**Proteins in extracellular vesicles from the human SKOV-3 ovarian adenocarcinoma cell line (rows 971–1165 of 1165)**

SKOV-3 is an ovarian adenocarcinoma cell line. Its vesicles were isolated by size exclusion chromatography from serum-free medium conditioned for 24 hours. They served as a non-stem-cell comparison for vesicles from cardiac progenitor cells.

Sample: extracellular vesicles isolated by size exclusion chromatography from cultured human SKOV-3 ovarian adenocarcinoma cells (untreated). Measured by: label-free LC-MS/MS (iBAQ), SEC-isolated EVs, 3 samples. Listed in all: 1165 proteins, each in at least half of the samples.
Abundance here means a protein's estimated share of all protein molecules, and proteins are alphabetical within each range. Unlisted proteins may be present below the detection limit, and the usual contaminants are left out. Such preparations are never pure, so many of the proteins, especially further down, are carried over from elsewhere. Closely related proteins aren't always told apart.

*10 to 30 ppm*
Multidrug resistance-associated protein 1 (ABCC1); Adhesion G protein-coupled receptor E5 (ADGRE5); Afadin (AFDN); Glycogen debranching enzyme (AGL); Neuroblast differentiation-associated protein AHNAK (AHNAK); Aflatoxin B1 aldehyde reductase member 2 (AKR7A2); AP-1 complex subunit beta-1 (AP1B1); Coatomer subunit delta (ARCN1); Rho guanine nucleotide exchange factor 1 (ARHGEF1); V-type proton ATPase 116 kDa subunit a 1 (ATP6V0A1); BAR/IMD domain-containing adapter protein 2-like 1 (BAIAP2L1); eIF5-mimic protein 2 (BZW1); Complement component 1 Q subcomponent-binding protein, mitochondrial (C1QBP); Complement C3 (C3); Cysteine--tRNA ligase, cytoplasmic (CARS1); CD2-associated protein (CD2AP); Clustered mitochondria protein homolog (CLUH); Collagen alpha-2(VI) chain (COL6A2); Procollagen galactosyltransferase 1 (COLGALT1); Coatomer subunit gamma-2 (COPG2); Carboxypeptidase D (CPD); Cysteine and glycine-rich protein 1 (CSRP1); Coxsackievirus and adenovirus receptor (CXADR); DNA damage-binding protein 1 (DDB1).
ATP-dependent RNA helicase DDX18 (DDX18); Probable ATP-dependent RNA helicase DDX46 (DDX46); Pre-mRNA-splicing factor ATP-dependent RNA helicase DHX16 (DHX16); Protein diaphanous homolog 1 (DIAPH1); Exosome complex exonuclease RRP44 (DIS3); H/ACA ribonucleoprotein complex subunit DKC1 (DKC1); Deoxyribonuclease-1-like 1 (DNASE1L1); Dedicator of cytokinesis protein 9 (DOCK9); Dihydropyrimidinase-related protein 3 (DPYSL3); Desmoglein-3 (DSG3); Cytoplasmic dynein 1 light intermediate chain 2 (DYNC1LI2); Protein EFR3 homolog A (EFR3A); Eukaryotic translation initiation factor 5 (EIF5); Eukaryotic translation initiation factor 5B (EIF5B); Elongator complex protein 1 (ELP1); Ephrin type-B receptor 2 (EPHB2); Endoplasmic reticulum resident protein 44 (ERP44); Exocyst complex component 4 (EXOC4); Exostosin-1 (EXT1); Constitutive coactivator of PPAR-gamma-like protein 1 (FAM120A); Phenylalanine--tRNA ligase beta subunit (FARSB); Flap endonuclease 1 (FEN1); Protein flightless-1 homolog (FLII); Filamin-B (FLNB).
Formin-like protein 2 (FMNL2); Ras GTPase-activating protein-binding protein 1 (G3BP1); Galactokinase (GALK1); Stalled ribosome sensor GCN1 (GCN1); Elongation factor G, mitochondrial (GFM1); Golgin subfamily A member 3 (GOLGA3); Golgin subfamily A member 4 (GOLGA4); Glutamate-rich WD repeat-containing protein 1 (GRWD1); Gasdermin-E (GSDME); Hepatocyte growth factor-regulated tyrosine kinase substrate (HGS); 60 kDa heat shock protein, mitochondrial (HSPD1); E3 ubiquitin-protein ligase HUWE1 (HUWE1); Isocitrate dehydrogenase [NADP] cytoplasmic (IDH1); Insulin-like growth factor 2 mRNA-binding protein 3 (IGF2BP3); Tyrosine-protein kinase JAK1 (JAK1); Kinesin light chain 2 (KLC2); Importin subunit alpha-7 (KPNA6/KPNA5); Leucyl-cystinyl aminopeptidase (LNPEP); Prolow-density lipoprotein receptor-related protein 1 (LRP1); Leukotriene A-4 hydrolase (LTA4H); Mitogen-activated protein kinase 14 (MAPK14); Mitogen-activated protein kinase 3 (MAPK3); DNA replication licensing factor MCM4 (MCM4); Malate dehydrogenase, mitochondrial (MDH2).
DNA mismatch repair protein Msh2 (MSH2); Mucin-16 (MUC16); Unconventional myosin-X (MYO10); Unconventional myosin-Ie (MYO1E); Neuronal calcium sensor 1 (NCS1); Nidogen-1 (NID1); Neuropilin-1 (NRP1); Dynamin-like GTPase OPA1, mitochondrial (OPA1); Prolyl 4-hydroxylase subunit alpha-1 (P4HA1); Polyadenylate-binding protein 4 (PABPC4); Bifunctional 3'-phosphoadenosine 5'-phosphosulfate synthase 1 (PAPSS1); Poly [ADP-ribose] polymerase 1 (PARP1); 28 kDa heat- and acid-stable phosphoprotein (PDAP1); ATP-dependent 6-phosphofructokinase, muscle type (PFKM); Phosphatidylinositol 4-phosphate 3-kinase C2 domain-containing subunit alpha (PIK3C2A); Serine/threonine-protein kinase N2 (PKN2); 1-phosphatidylinositol 4,5-bisphosphate phosphodiesterase beta-3 (PLCB3); Multifunctional procollagen lysine hydroxylase and glycosyltransferase LH3 (PLOD3); DNA-directed RNA polymerase I subunit RPA1 (POLR1A); DNA-directed RNA polymerase I subunit RPA2 (POLR1B); DNA-directed RNA polymerase II subunit RPB1 (POLR2A); Serine/threonine-protein phosphatase 2A 56 kDa regulatory subunit delta isoform (PPP2R5D); Serine/threonine-protein phosphatase 2B catalytic subunit beta isoform (PPP3CB/PPP3CA/PPP3CC); cAMP-dependent protein kinase type II-alpha regulatory subunit (PRKAR2A).
Proteasome subunit beta type-4 (PSMB4); 26S proteasome non-ATPase regulatory subunit 5 (PSMD5); Receptor-type tyrosine-protein phosphatase F (PTPRF); Glycogen phosphorylase, brain form (PYGB); Ras-related protein Rab-23 (RAB23); RNA-binding protein 39 (RBM39); Protein RCC2 (RCC2); E3 ubiquitin-protein transferase RMND5A (RMND5A); E3 ubiquitin-protein ligase RNF149 (RNF149); E3 ubiquitin-protein ligase RNF213 (RNF213); Rho-associated protein kinase 2 (ROCK2); Ribosome-binding protein 1 (RRBP1); SEC23-interacting protein (SEC23IP); Splicing factor 3B subunit 2 (SF3B2); Serine hydroxymethyltransferase, cytosolic (SHMT1); Solute carrier family 12 member 2 (SLC12A2); Zinc transporter ZIP10 (SLC39A10); STE20-like serine/threonine-protein kinase (SLK); SWI/SNF-related matrix-associated actin-dependent regulator of chromatin subfamily A member 5 (SMARCA5); SWI/SNF complex subunit SMARCC2 (SMARCC2); Structural maintenance of chromosomes protein 2 (SMC2); Sorting nexin-17 (SNX17); Sorting nexin-5 (SNX5); C-Jun-amino-terminal kinase-interacting protein 4 (SPAG9).
Signal transducing adapter molecule 2 (STAM2); Signal transducer and activator of transcription 3 (STAT3); Syntaxin-binding protein 2 (STXBP2); Serine/threonine-protein kinase TAO3 (TAOK3); TBC1 domain family member 10B (TBC1D10B); THO complex subunit 1 (THOC1); THO complex subunit 2 (THOC2); Tenascin (TNC); Tumor necrosis factor alpha-induced protein 2 (TNFAIP2); Thyroid receptor-interacting protein 6 (TRIP6); Gamma-tubulin complex component 3 (TUBGCP3); Regulator of nonsense transcripts 1 (UPF1); Ubiquitin carboxyl-terminal hydrolase 9X (USP9X); Vacuolar protein sorting-associated protein 37B (VPS37B); Vacuolar protein sorting-associated protein 4A (VPS4A); von Willebrand factor (VWF); Xaa-Pro aminopeptidase 1 (XPNPEP1); 5'-3' exoribonuclease 2 (XRN2); Tyrosine-protein kinase Yes (YES1); Zinc finger homeobox protein 3 (ZFHX3/ZFHX4).

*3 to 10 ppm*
Cytoplasmic aconitate hydratase (ACO1); Aminoacyl tRNA synthase complex-interacting multifunctional protein 1 (AIMP1); Rho GTPase-activating protein 1 (ARHGAP1); Calcium-transporting ATPase type 2C member 1 (ATP2C1); Biglycan (BGN); Biliverdin reductase A (BLVRA); CCR4-NOT transcription complex subunit 1 (CNOT1); Collagen alpha-1(V) chain (COL5A1); Collagen alpha-1(VII) chain (COL7A1); DnaJ homolog subfamily C member 13 (DNAJC13); Dedicator of cytokinesis protein 7 (DOCK7); Translation initiation factor eIF2B subunit gamma (EIF2B3); Band 4.1-like protein 1 (EPB41L1); Ephrin type-B receptor 4 (EPHB4/EPHB3); Epiplakin (EPPK1); Epidermal growth factor receptor substrate 15 (EPS15); Fermitin family homolog 2 (FERMT2); Filamin-C (FLNC).
GTP-binding protein 4 (GTPBP4); Vigilin (HDLBP); Heterogeneous nuclear ribonucleoprotein R (HNRNPR); Heat shock-related 70 kDa protein 2 (HSPA2); BTB/POZ domain-containing protein KCTD12 (KCTD12); Kin of IRRE-like protein 1 (KIRREL1); Laminin subunit beta-2 (LAMB2); La-related protein 1 (LARP1); Microtubule-actin cross-linking factor 1, isoforms 1/2/3/4/5 (MACF1); Melanoma-associated antigen D2 (MAGED2); Neurobeachin-like protein 2 (NBEAL2); Prolyl 4-hydroxylase subunit alpha-2 (P4HA2); Phosphorylase b kinase regulatory subunit beta (PHKB); Procollagen-lysine,2-oxoglutarate 5-dioxygenase 2 (PLOD2); Ribonucleases P/MRP protein subunit POP1 (POP1); Proteoglycan 4 (PRG4); Replication factor C subunit 4 (RFC4); Inactive rhomboid protein 2 (RHBDF2).
Semaphorin-3B (SEMA3B); Sorting nexin-1 (SNX1); SRSF protein kinase 1 (SRPK1); FACT complex subunit SPT16 (SUPT16H); tRNA (adenine(58)-N(1))-methyltransferase non-catalytic subunit TRM6 (TRMT6); UDP-N-acetylhexosamine pyrophosphorylase (UAP1); Ubiquitin-like modifier-activating enzyme 6 (UBA6); UBX domain-containing protein 1 (UBXN1); UDP-glucose:glycoprotein glucosyltransferase 1 (UGGT1); WD repeat-containing protein 11 (WDR11); Exportin-T (XPOT); Zyxin (ZYX).

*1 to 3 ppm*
A disintegrin and metalloproteinase with thrombospondin motifs 12 (ADAMTS12); Splicing regulator ARVCF (ARVCF); Voltage-dependent calcium channel subunit alpha-2/delta-1 (CACNA2D1); RNA cytosine C(5)-methyltransferase NSUN2 (NSUN2); Bifunctional 3'-phosphoadenosine 5'-phosphosulfate synthase 2 (PAPSS2); Reelin (RELN); Sortilin-related receptor (SORL1).